# BUD13 homolog (BUD13) in Chlorocebus sabaeus

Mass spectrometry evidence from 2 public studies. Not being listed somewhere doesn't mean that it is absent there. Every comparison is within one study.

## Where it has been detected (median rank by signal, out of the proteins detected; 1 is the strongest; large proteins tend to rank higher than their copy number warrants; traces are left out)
Vero E6 cells (Chlorocebus sabaeus with Severe acute respiratory syndrome coronavirus 2): #3800 of 6100 (1 study)
COS-7 cells: #4300 of 7900 (1 study)
Vero E6 cells: #4200 of 6100 (1 study)